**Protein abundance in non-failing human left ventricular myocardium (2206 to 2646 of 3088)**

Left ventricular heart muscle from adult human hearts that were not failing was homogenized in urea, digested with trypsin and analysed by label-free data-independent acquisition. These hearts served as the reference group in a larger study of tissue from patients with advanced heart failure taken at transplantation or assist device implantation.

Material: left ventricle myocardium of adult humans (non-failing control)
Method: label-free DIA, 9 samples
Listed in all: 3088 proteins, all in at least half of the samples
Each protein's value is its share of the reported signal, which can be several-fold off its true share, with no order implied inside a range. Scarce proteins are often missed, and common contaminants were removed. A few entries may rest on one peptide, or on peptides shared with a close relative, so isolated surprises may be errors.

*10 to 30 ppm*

| symbol | protein name |
| --- | --- |
| ADIRF | Adipogenesis regulatory factor |
| CA2 | Carbonic anhydrase 2 |
| CACNA1B | Voltage-dependent N-type calcium channel subunit alpha-1B |
| COL11A2 | Collagen alpha-2(XI) chain |
| COL28A1 | Collagen alpha-1(XXVIII) chain |
| COMMD3 | COMM domain-containing protein 3 |
| DNAJC7 | DnaJ homolog subfamily C member 7 |
| DNLZ | DNL-type zinc finger protein |
| EIF2S2 | Eukaryotic translation initiation factor 2 subunit 2 |
| EIF5B | Eukaryotic translation initiation factor 5B |
| ENSA/ARPP19 | Alpha-endosulfine |
| GABARAPL2 | Gamma-aminobutyric acid receptor-associated protein-like 2 |
| GLS | Glutaminase kidney isoform, mitochondrial |
| HINT3 | Adenosine 5'-monophosphoramidase HINT3 |
| IGHA2 | Immunoglobulin heavy constant alpha 2 |
| LIN7A | Protein lin-7 homolog A |
| METAP1 | Methionine aminopeptidase 1 |
| MMRN2 | Multimerin-2 |
| MRPL22 | Large ribosomal subunit protein uL22m |
| MUSTN1 | Musculoskeletal embryonic nuclear protein 1 |
| NARS2 | Asparaginyl-tRNA synthetase |
| NSDHL | Sterol-4-alpha-carboxylate 3-dehydrogenase, decarboxylating |
| NT5C | 5'(3')-deoxyribonucleotidase, cytosolic type |
| OGDHL | 2-oxoglutarate dehydrogenase-like, mitochondrial |
| OR1L6/OR1L4 | Olfactory receptor 1L6 |
| PGM3 | Phosphoacetylglucosamine mutase |
| PML | Protein PML |
| PPEF1 | Serine/threonine-protein phosphatase with EF-hands 1 |
| PPP1R12A | Protein phosphatase 1 regulatory subunit 12A |
| PRPF19 | Pre-mRNA-processing factor 19 |
| PRPSAP2 | Phosphoribosyl pyrophosphate synthase-associated protein 2 |
| PTGFRN | Prostaglandin F2 receptor negative regulator |
| RAB3A | Ras-related protein Rab-3A |
| RPS15 | Small ribosomal subunit protein uS19 |
| SAMHD1 | Deoxynucleoside triphosphate triphosphohydrolase SAMHD1 |
| SERPINF2 | Alpha-2-antiplasmin |
| SLC16A1 | Monocarboxylate transporter 1 |
| SRP68 | Signal recognition particle subunit SRP68 |
| SRRT | Serrate RNA effector molecule homolog |
| SYNE1 | Nesprin-1 |
| TEX264 | Testis-expressed protein 264 |
| THOP1 | Thimet oligopeptidase |
| TM9SF3 | Transmembrane 9 superfamily member 3 |
| TMEM192 | Transmembrane protein 192 |
| TOR1AIP1 | Torsin-1A-interacting protein 1 |
| TRA2A | Transformer-2 protein homolog alpha |
| TRIP4 | Activating signal cointegrator 1 |
| UBE2H | Ubiquitin-conjugating enzyme E2 H |
| UBFD1 | Ubiquitin domain-containing protein UBFD1 |
| UNG | Uracil-DNA glycosylase |
| UPF1 | Regulator of nonsense transcripts 1 |
| UROD | Uroporphyrinogen decarboxylase |
| USP47 | Ubiquitin carboxyl-terminal hydrolase 47 |
| USP7 | Ubiquitin carboxyl-terminal hydrolase 7 |
| UTRN | Utrophin |
| VPS26B | Vacuolar protein sorting-associated protein 26B |

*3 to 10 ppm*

| symbol | name |
| --- | --- |
| AAMP | Angio-associated migratory cell protein |
| ABCD1 | ATP-binding cassette sub-family D member 1 |
| ABCF2 | ATP-binding cassette sub-family F member 2 |
| ABHD5 | 1-acylglycerol-3-phosphate O-acyltransferase ABHD5 |
| ABI3BP | Target of Nesh-SH3 |
| ABLIM2 | Actin-binding LIM protein 2 |
| ABLIM3 | Actin-binding LIM protein 3 |
| ABRAXAS2 | BRISC complex subunit Abraxas 2 |
| ABT1 | Activator of basal transcription 1 |
| ACACB | Acetyl-CoA carboxylase 2 |
| ACAD10 | Acyl-CoA dehydrogenase family member 10 |
| ACBD5 | Acyl-CoA-binding domain-containing protein 5 |
| ACIN1 | Apoptotic chromatin condensation inducer in the nucleus |
| ACP2 | Lysosomal acid phosphatase |
| ACSL4/ACSL3 | Long-chain-fatty-acid--CoA ligase 4 |
| AGPAT3 | 1-acyl-sn-glycerol-3-phosphate acyltransferase gamma |
| AIP | AH receptor-interacting protein |
| AKAP12 | A-kinase anchor protein 12 |
| AKR1C2 | Aldo-keto reductase family 1 member C2 |
| AKT1 | RAC-alpha serine/threonine-protein kinase |
| ALDH18A1 | Delta-1-pyrroline-5-carboxylate synthase |
| ALDH1L2 | Mitochondrial 10-formyltetrahydrofolate dehydrogenase |
| ALDH3A1/ALDH3A2 | Aldehyde dehydrogenase, dimeric NADP-preferring |
| ANP32B | Acidic leucine-rich nuclear phosphoprotein 32 family member B |
| AP3B1 | AP-3 complex subunit beta-1 |
| AP4B1 | AP-4 complex subunit beta-1 |
| APMAP | Adipocyte plasma membrane-associated protein |
| APOD | Apolipoprotein D |
| APOL2 | Apolipoprotein L2 |
| ARHGDIB | Rho GDP-dissociation inhibitor 2 |
| ARMCX3 | Armadillo repeat-containing X-linked protein 3 |
| ARPC1B | Actin-related protein 2/3 complex subunit 1B |
| ARSB | Arylsulfatase B |
| ASMTL | Probable bifunctional dTTP/UTP pyrophosphatase/methyltransferase protein |
| ATL3 | Atlastin-3 |
| ATP11C | Phospholipid-transporting ATPase IG |
| ATXN10 | Ataxin-10 |
| BCAP29 | B-cell receptor-associated protein 29 |
| BUB3 | Mitotic checkpoint protein BUB3 |
| C5 | Complement C5 |
| C6 | Complement component C6 |
| C7 | Complement component C7 |
| C8B | Complement component C8 beta chain |
| CA1 | Carbonic anhydrase 1 |
| CA4 | Carbonic anhydrase 4 |
| CABIN1 | Calcineurin-binding protein cabin-1 |
| CAMK2A | Calcium/calmodulin-dependent protein kinase type II subunit alpha |
| CARHSP1 | Calcium-regulated heat-stable protein 1 |
| CBX3 | Chromobox protein homolog 3 |
| CCDC51 | Mitochondrial potassium channel |
| CEFIP | Cardiac-enriched FHL2-interacting protein |
| CEPT1 | Choline/ethanolaminephosphotransferase 1 |
| CFHR5 | Complement factor H-related protein 5 |
| CHCHD4 | Mitochondrial intermembrane space import and assembly protein 40 |
| CHD1 | Chromodomain-helicase-DNA-binding protein 1 |
| CHDH | Choline dehydrogenase, mitochondrial |
| CLEC3B | Tetranectin |
| CLPB | Caseinolytic mitochondrial matrix peptidase chaperone subunit B |
| CLYBL | Citramalyl-CoA lyase, mitochondrial |
| CMC2 | COX assembly mitochondrial protein 2 homolog |
| COA4 | Cytochrome c oxidase assembly factor 4 homolog, mitochondrial |
| COLGALT1 | Procollagen galactosyltransferase 1 |
| COMMD2 | COMM domain-containing protein 2 |
| COMMD6 | COMM domain-containing protein 6 |
| COX19 | Cytochrome c oxidase assembly protein COX19 |
| CPSF7 | Cleavage and polyadenylation specificity factor subunit 7 |
| CRELD1 | Protein disulfide isomerase CRELD1 |
| CSNK1A1 | Casein kinase I isoform alpha |
| CTNNBL1 | Beta-catenin-like protein 1 |
| CTSL | Procathepsin L |
| CUL1 | Cullin-1 |
| CUL5 | Cullin-5 |
| CXADR | Coxsackievirus and adenovirus receptor |
| CYFIP1/CYFIP2 | Cytoplasmic FMR1-interacting protein 1 |
| CYTH1 | Cytohesin-1 |
| DCAF8 | DDB1- and CUL4-associated factor 8 |
| DCTN4 | Dynactin subunit 4 |
| DCTN5 | Dynactin subunit 5 |
| DDAH1 | N(G),N(G)-dimethylarginine dimethylaminohydrolase 1 |
| DEK | Protein DEK |
| DHCR7 | 7-dehydrocholesterol reductase |
| DHODH | Dihydroorotate dehydrogenase (quinone), mitochondrial |
| DHRS7B | Dehydrogenase/reductase SDR family member 7B |
| DHRS7C | Dehydrogenase/reductase SDR family member 7C |
| DHX15 | ATP-dependent RNA helicase DHX15 |
| DIAPH1 | Protein diaphanous homolog 1 |
| DIP2C | Disco-interacting protein 2 homolog C |
| DNAJB11 | DnaJ homolog subfamily B member 11 |
| DNAJC19 | Mitochondrial import inner membrane translocase subunit TIM14 |
| DPP3 | Dipeptidyl peptidase 3 |
| DRG1 | Developmentally-regulated GTP-binding protein 1 |
| DYNLT1 | Dynein light chain Tctex-type 1 |
| EEFSEC | Selenocysteine-specific elongation factor |
| EGFLAM | Pikachurin |
| EIF1AY/EIF1AX | Eukaryotic translation initiation factor 1A, Y-chromosomal |
| EIF2A | Eukaryotic translation initiation factor 2A |
| EIF3D | Eukaryotic translation initiation factor 3 subunit D |
| EIF3E | Eukaryotic translation initiation factor 3 subunit E |
| EIF4EBP1 | Eukaryotic translation initiation factor 4E-binding protein 1 |
| ELMO2 | Engulfment and cell motility protein 2 |
| EMC2 | ER membrane protein complex subunit 2 |
| EMC7 | Endoplasmic reticulum membrane protein complex subunit 7 |
| EMSY | BRCA2-interacting transcriptional repressor EMSY |
| ENPP4 | Bis(5'-adenosyl)-triphosphatase ENPP4 |
| EPM2AIP1 | EPM2A-interacting protein 1 |
| EPN1 | Epsin-1 |
| EPS15L1 | Epidermal growth factor receptor substrate 15-like 1 |
| ERLIN2 | Erlin-2 |
| EWSR1 | RNA-binding protein EWS |
| EXOC3 | Exocyst complex component 3 |
| FAM120A | Constitutive coactivator of PPAR-gamma-like protein 1 |
| FAM149B1 | Primary cilium assembly protein FAM149B1 |
| FAM98B | Protein FAM98B |
| FARS2 | Phenylalanine--tRNA ligase, mitochondrial |
| FBL | rRNA 2'-O-methyltransferase fibrillarin |
| FBXO22 | F-box only protein 22 |
| FBXO40 | F-box only protein 40 |
| FDX1 | Adrenodoxin, mitochondrial |
| FHOD3 | FH1/FH2 domain-containing protein 3 |
| FKBP8 | Peptidyl-prolyl cis-trans isomerase FKBP8 |
| FLT1 | Vascular endothelial growth factor receptor 1 |
| FSD2 | Fibronectin type III and SPRY domain-containing protein 2 |
| FUBP3 | Far upstream element-binding protein 3 |
| GALE | UDP-glucose 4-epimerase |
| GATM | Glycine amidinotransferase, mitochondrial |
| GCLC | Glutamate--cysteine ligase catalytic subunit |
| GCN1 | Stalled ribosome sensor GCN1 |
| GFM2 | Ribosome-releasing factor 2, mitochondrial |
| GHITM | Growth hormone-inducible transmembrane protein |
| GIT2 | ARF GTPase-activating protein GIT2 |
| GLUL | Glutamine synthetase |
| GMPR/GMPR2 | GMP reductase 1 |
| GNB4 | Guanine nucleotide-binding protein subunit beta-4 |
| GNG7 | Guanine nucleotide-binding protein G(I)/G(S)/G(O) subunit gamma-7 |
| GNS | N-acetylglucosamine-6-sulfatase |
| GPHN | Gephyrin |
| GSK3B | Glycogen synthase kinase-3 beta |
| GSPT1 | Eukaryotic peptide chain release factor GTP-binding subunit ERF3A |
| GTF2E1 | General transcription factor IIE subunit 1 |
| GUCY1A1 | Guanylate cyclase soluble subunit alpha-1 |
| GUK1 | Guanylate kinase |
| H1-5 | Histone H1.5 |
| H6PD | GDH/6PGL endoplasmic bifunctional protein |
| HACD1 | Very-long-chain (3R)-3-hydroxyacyl-CoA dehydratase 1 |
| HCCS | Holocytochrome c-type synthase |
| HCLS1 | Hematopoietic lineage cell-specific protein |
| HDAC1/HDAC2 | Histone deacetylase 1 |
| HDLBP | Vigilin |
| HGS | Hepatocyte growth factor-regulated tyrosine kinase substrate |
| HIGD1A | HIG1 domain family member 1A, mitochondrial |
| HLA-A/HLA-C | HLA class I histocompatibility antigen, A alpha chain |
| HMGB2 | High mobility group protein B2 |
| HOOK3 | Protein Hook homolog 3 |
| HSCB | Iron-sulfur cluster co-chaperone protein HscB |
| HSPBP1 | Hsp70-binding protein 1 |
| ICAM1 | Intercellular adhesion molecule 1 |
| IGFBP7 | Insulin-like growth factor-binding protein 7 |
| IGHV3-49 | Immunoglobulin heavy variable 3-49 |
| IL18R1 | Interleukin-18 receptor 1 |
| IPO8/IPO7 | Importin-8 |
| IRGQ | Immunity-related GTPase family Q protein |
| IST1 | IST1 homolog |
| ITGA1 | Integrin alpha-1 |
| ITGB5 | Integrin beta-5 |
| ITPA | Inosine triphosphate pyrophosphatase |
| KDSR | 3-ketodihydrosphingosine reductase |
| KIAA1217 | Sickle tail protein homolog |
| LAMP2 | Lysosome-associated membrane glycoprotein 2 |
| LANCL2 | LanC-like protein 2 |
| LARS2 | Leucine--tRNA ligase, mitochondrial |
| LGMN | Legumain |
| LIMD1 | LIM domain-containing protein 1 |
| LMOD3 | Leiomodin-3 |
| LPL | Lipoprotein lipase |
| LRRC20 | Leucine-rich repeat-containing protein 20 |
| LRRFIP1 | LRR binding FLII interacting protein 1 |
| LTBP2 | Latent-transforming growth factor beta-binding protein 2 |
| LUC7L2 | Putative RNA-binding protein Luc7-like 2 |
| LYRM4 | LYR motif-containing protein 4 |
| MACF1 | Microtubule-actin cross-linking factor 1, isoforms 1/2/3/4/5 |
| MAIP1 | m-AAA protease-interacting protein 1, mitochondrial |
| MAP1A | Microtubule-associated protein 1A |
| MAP1S | Microtubule-associated protein 1S |
| MAPDA | N6-Methyl-AMP deaminase |
| MAPK3 | Mitogen-activated protein kinase 3 |
| MAPK4 | Mitogen-activated protein kinase 4 |
| MAPK8IP3 | C-Jun-amino-terminal kinase-interacting protein 3 |
| MAPKAPK3 | MAP kinase-activated protein kinase 3 |
| MARCKS | Myristoylated alanine-rich C-kinase substrate |
| MARCKSL1 | MARCKS-related protein |
| MEMO1 | Protein MEMO1 |
| MESD | LRP chaperone MESD |
| MICOS10 | MICOS complex subunit MIC10 |
| MOB2 | MOB kinase activator 2 |
| MOGS | Mannosyl-oligosaccharide glucosidase |
| MPRIP | Myosin phosphatase Rho-interacting protein |
| MRC1 | Macrophage mannose receptor 1 |
| MRPL16 | Large ribosomal subunit protein uL16m |
| MRPL23 | Large ribosomal subunit protein uL23m |
| MRPL40 | Large ribosomal subunit protein mL40 |
| MRPL44 | Large ribosomal subunit protein mL44 |
| MRPL48 | Large ribosomal subunit protein mL48 |
| MRPL53 | Large ribosomal subunit protein mL53 |
| MRPL55 | Large ribosomal subunit protein mL55 |
| MRPS11 | Small ribosomal subunit protein uS11m |
| MRPS16 | Small ribosomal subunit protein bS16m |
| MRPS18A | Large ribosomal subunit protein mL66 |
| MRPS25 | Small ribosomal subunit protein mS25 |
| MRPS33 | Small ribosomal subunit protein mS33 |
| MRPS6 | Small ribosomal subunit protein bS6m |
| MSRB3 | Methionine-R-sulfoxide reductase B3 |
| MTRF1L | Peptide chain release factor 1-like, mitochondrial |
| MYG1 | MYG1 exonuclease |
| NAA15 | N-alpha-acetyltransferase 15, NatA auxiliary subunit |
| NAA50 | N-alpha-acetyltransferase 50 |
| NADK2 | NAD kinase 2, mitochondrial |
| NCK2/NCK1 | Cytoplasmic protein NCK2 |
| NEK9 | Serine/threonine-protein kinase Nek9 |
| NHERF1 | Na(+)/H(+) exchange regulatory cofactor NHE-RF1 |
| NMD3 | 60S ribosomal export protein NMD3 |
| NOMO2 | BOS complex subunit NOMO2 |
| NRBP1 | Nuclear receptor-binding protein |
| NT5C2 | Cytosolic purine 5'-nucleotidase |
| NT5DC1 | 5'-nucleotidase domain-containing protein 1 |
| NUDT21 | Cleavage and polyadenylation specificity factor subunit 5 |
| NUDT6 | Nucleoside diphosphate-linked moiety X motif 6 |
| NUMA1 | Nuclear mitotic apparatus protein 1 |
| OMA1 | Metalloendopeptidase OMA1, mitochondrial |
| OSBP | Oxysterol-binding protein 1 |
| OTUD4 | OTU domain-containing protein 4 |
| OVCA2 | Esterase OVCA2 |
| P4HA1 | Prolyl 4-hydroxylase subunit alpha-1 |
| PADI2 | Protein-arginine deiminase type-2 |
| PAFAH1B3 | Platelet-activating factor acetylhydrolase IB subunit alpha1 |
| PAK2 | Serine/threonine-protein kinase PAK 2 |
| PAM16 | Mitochondrial import inner membrane translocase subunit TIM16 |
| PBDC1 | Protein PBDC1 |
| PCDH1 | Protocadherin-1 |
| PCYT1A | Choline-phosphate cytidylyltransferase A |
| PDCD10 | Programmed cell death protein 10 |
| PDE12 | 2',5'-phosphodiesterase 12 |
| PDE4DIP/CDK5RAP2 | Myomegalin |
| PDK3 | [Pyruvate dehydrogenase (acetyl-transferring)] kinase isozyme 3, mitochondrial |
| PFDN4 | Prefoldin subunit 4 |
| PGLYRP2 | N-acetylmuramoyl-L-alanine amidase |
| PHYKPL | 5-phosphohydroxy-L-lysine phospho-lyase |
| PIK3CB | Phosphatidylinositol 4,5-bisphosphate 3-kinase catalytic subunit beta isoform |
| PITPNB | Phosphatidylinositol transfer protein beta isoform |
| PLCH1 | 1-phosphatidylinositol 4,5-bisphosphate phosphodiesterase eta-1 |
| PLEKHA2 | Pleckstrin homology domain-containing family A member 2 |
| PLK1 | Serine/threonine-protein kinase PLK1 |
| PLTP | Phospholipid transfer protein |
| PMM2 | Phosphomannomutase 2 |
| PMVK | Phosphomevalonate kinase |
| PNN | Pinin |
| POLR1G | DNA-directed RNA polymerase I subunit RPA34 |
| PON1 | Serum paraoxonase/arylesterase 1 |
| PPCS | Phosphopantothenate--cysteine ligase |
| PPM1B/PPM1A | Protein phosphatase 1B |
| PPP1R2 | Protein phosphatase inhibitor 2 |
| PPP2R5C/PPP2R5D | Serine/threonine-protein phosphatase 2A 56 kDa regulatory subunit gamma isoform |
| PPP2R5D | Serine/threonine-protein phosphatase 2A 56 kDa regulatory subunit delta isoform |
| PPP3CA | Protein phosphatase 3 catalytic subunit alpha |
| PPP6C | Serine/threonine-protein phosphatase 6 catalytic subunit |
| PRDM15 | PR domain zinc finger protein 15 |
| PREPL | Prolyl endopeptidase-like |
| PRKAA1 | 5'-AMP-activated protein kinase catalytic subunit alpha-1 |
| PRKAG1 | 5'-AMP-activated protein kinase subunit gamma-1 |
| PRKAG2 | 5'-AMP-activated protein kinase subunit gamma-2 |
| PROS1 | Vitamin K-dependent protein S |
| PRPF8 | Pre-mRNA-processing-splicing factor 8 |
| PRPH | Peripherin |
| PRRC1 | Protein PRRC1 |
| PSMB9 | Proteasome subunit beta type-9 |
| PTDSS2 | Phosphatidylserine synthase 2 |
| PXDN | Peroxidasin homolog |
| PXN | Paxillin |
| QTRT1 | Queuine tRNA-ribosyltransferase catalytic subunit 1 |
| RAB24 | Ras-related protein Rab-24 |
| RAB35 | Ras-related protein Rab-35 |
| RAB3D/RAB3A | Ras-related protein Rab-3D |
| RAD50 | DNA repair protein RAD50 |
| RAP1B | Ras-related protein Rap-1b |
| RBM20 | RNA-binding protein 20 |
| RBM8A | RNA-binding protein 8A |
| RBP1 | Retinol-binding protein 1 |
| RCC1 | Regulator of chromosome condensation |
| RCN1 | Reticulocalbin-1 |
| RECQL | ATP-dependent DNA helicase Q1 |
| RFX5 | Regulatory factor X5 |
| RHEB | GTP-binding protein Rheb |
| RIC8A | Chaperone Ric-8A |
| ROCK2 | Rho-associated protein kinase 2 |
| RPL19 | Large ribosomal subunit protein eL19 |
| RPL35A | Large ribosomal subunit protein eL33 |
| RPL3L | Ribosomal protein uL3-like |
| RPRD1B | Regulation of nuclear pre-mRNA domain-containing protein 1B |
| RPS27 | Small ribosomal subunit protein eS27 |
| RRAGC | Ras-related GTP-binding protein C |
| RRBP1 | Ribosome-binding protein 1 |
| RTN2 | Reticulon-2 |
| S100B | Protein S100-B |
| SCN8A | Sodium channel protein type 8 subunit alpha |
| SCRN1 | Secernin-1 |
| SDCBP | Syntenin-1 |
| SDHD | Succinate dehydrogenase [ubiquinone] cytochrome b small subunit, mitochondrial |
| SEC11A | Signal peptidase complex catalytic subunit SEC11A |
| SEC13 | Protein SEC13 homolog |
| SEPTIN11 | Septin-11 |
| SERBP1 | SERPINE1 mRNA-binding protein 1 |
| SF3A1 | Splicing factor 3A subunit 1 |
| SF3A3 | Splicing factor 3A subunit 3 |
| SF3B6 | Splicing factor 3B subunit 6 |
| SFXN4 | Sideroflexin-4 |
| SIAE | Sialate O-acetylesterase |
| SLC16A7 | Monocarboxylate transporter 2 |
| SLC25A1 | Tricarboxylate transport protein, mitochondrial |
| SLC25A10 | Mitochondrial dicarboxylate carrier |
| SLC4A2/SLC4A3 | Anion exchange protein 2 |
| SMAD2/SMAD1/SMAD5 | Mothers against decapentaplegic homolog 2 |
| SMAP1 | Stromal membrane-associated protein 1 |
| SNAP29 | Synaptosomal-associated protein 29 |
| SNCA | Alpha-synuclein |
| SNRNP200 | U5 small nuclear ribonucleoprotein 200 kDa helicase |
| SNRNP70 | U1 small nuclear ribonucleoprotein 70 kDa |
| SNX18 | Sorting nexin-18 |
| SNX4 | Sorting nexin-4 |
| SNX9 | Sorting nexin-9 |
| SORL1 | Sortilin-related receptor |
| SPHKAP | A-kinase anchor protein SPHKAP |
| SQSTM1 | Sequestosome-1 |
| SRSF11 | Serine/arginine-rich splicing factor 11 |
| STARD10 | START domain-containing protein 10 |
| STING1 | Stimulator of interferon genes protein |
| STK25/STK26/STK24 | Serine/threonine-protein kinase 25 |
| STXBP1 | Syntaxin-binding protein 1 |
| STYXL2 | Serine/threonine/tyrosine-interacting-like protein 2 |
| SULT1A1/SULT1A2 | Sulfotransferase 1A1 |
| TAP2 | Antigen peptide transporter 2 |
| TATDN3 | Deoxyribonuclease TATDN3 |
| TBC1D17 | TBC1 domain family member 17 |
| TBCE | Tubulin-specific chaperone E |
| TECR | Very-long-chain enoyl-CoA reductase |
| TES | Testin |
| THBS1 | Thrombospondin-1 |
| THNSL1 | Threonine synthase-like 1 |
| THSD4 | Thrombospondin type-1 domain-containing protein 4 |
| TIMM10B | Mitochondrial import inner membrane translocase subunit Tim10 B |
| TMED1 | Transmembrane emp24 domain-containing protein 1 |
| TMED7 | Transmembrane emp24 domain-containing protein 7 |
| TMEM185A | Transmembrane protein 185A |
| TMEM223 | Transmembrane protein 223 |
| TMEM263 | Transmembrane protein 263 |
| TMEM33 | Transmembrane protein 33 |
| TMX1 | Thioredoxin-related transmembrane protein 1 |
| TMX3 | Protein disulfide-isomerase TMX3 |
| TNKS1BP1 | 182 kDa tankyrase-1-binding protein |
| TPD52 | Tumor protein D52 |
| TPMT | Thiopurine S-methyltransferase |
| TPPP3 | Tubulin polymerization-promoting protein family member 3 |
| TPSB2/TPSAB1 | Tryptase beta-2 |
| TTC1 | Tetratricopeptide repeat protein 1 |
| TWF1/TWF2 | Twinfilin-1 |
| TXNDC9 | Thioredoxin domain-containing protein 9 |
| U2AF2 | Splicing factor U2AF 65 kDa subunit |
| UAP1L1 | UDP-N-acetylhexosamine pyrophosphorylase-like protein 1 |
| UBL4A | Ubiquitin-like protein 4A |
| UBQLN1 | Ubiquilin-1 |
| UBXN6 | UBX domain-containing protein 6 |
| UFC1 | Ubiquitin-fold modifier-conjugating enzyme 1 |
| ULK3 | Serine/threonine-protein kinase ULK3 |
| USP28 | Ubiquitin carboxyl-terminal hydrolase 28 |
| USP9X | Ubiquitin carboxyl-terminal hydrolase 9X |
| VAT1L | Synaptic vesicle membrane protein VAT-1 homolog-like |
| VKORC1 | Vitamin K epoxide reductase complex subunit 1 |
| VLDLR | Very low-density lipoprotein receptor |
| VPS45 | Vacuolar protein sorting-associated protein 45 |
| WDR37 | WD repeat-containing protein 37 |
| WNK2 | Serine/threonine-protein kinase WNK2 |
| XRN2 | 5'-3' exoribonuclease 2 |
| YKT6 | Synaptobrevin homolog YKT6 |
| ZDHHC5 | Palmitoyltransferase ZDHHC5 |
| ZMPSTE24 | CAAX prenyl protease 1 homolog |
| ZNF106 | Zinc finger protein 106 |
| ZNF517 | Zinc finger protein 517 |